## At5g48680 – At5g48680, Arabidopsis thaliana

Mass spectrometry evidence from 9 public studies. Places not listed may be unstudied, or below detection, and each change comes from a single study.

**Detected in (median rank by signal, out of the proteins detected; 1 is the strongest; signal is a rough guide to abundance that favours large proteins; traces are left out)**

whole plant  #2400 of 8500 (2 studies, 2000 to 2800)
mature pollen  #2300 of 3700 (1 study)
seedling  #4200 of 6400 (2 studies)
seed  #5100 of 7800 (1 study)

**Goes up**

seeds of Arabidopsis thaliana accession Cvi-0 vs seeds of Arabidopsis thaliana accession Col-0; Cvi-0 vs Col-0, imbibed seeds, polysomal fraction: 4.6x (n=3)

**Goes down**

Arabidopsis thaliana Col-0 plants; nitrogen starvation vs control with nitrogen: 2x (n=4)
Arabidopsis thaliana plants; nitrogen starvation vs control with nitrogen, in atg5 knockout: 3.9x (n=4)
Arabidopsis thaliana plants; nitrogen starvation vs control with nitrogen, in atg7 knockout: 3x (n=4)

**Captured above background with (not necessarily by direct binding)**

streptavidin pull-downs from 10-day-old Arabidopsis thaliana seedlings; ACINUS-TurboID vs TurboID-YFP control: quantified only in ACINUS-TurboID (n=3)
streptavidin pull-downs from 10-day-old Arabidopsis thaliana seedlings; ACINUSΔRSB-TurboID vs TurboID-YFP control: quantified only in ACINUS ΔRSB-TurboID (n=3)
streptavidin pull-downs from 10-day-old Arabidopsis thaliana seedlings; SR45-TurboID vs TurboID-YFP control: quantified only in SR45-TurboID (n=3)
streptavidin pull-downs from biotin-treated Arabidopsis thaliana seedlings expressing TurboID fusions; ACINUS ΔRSB-TurboID pull-down vs YFP-TurboID control: quantified only in ACINUS ΔRSB-TD (n=3)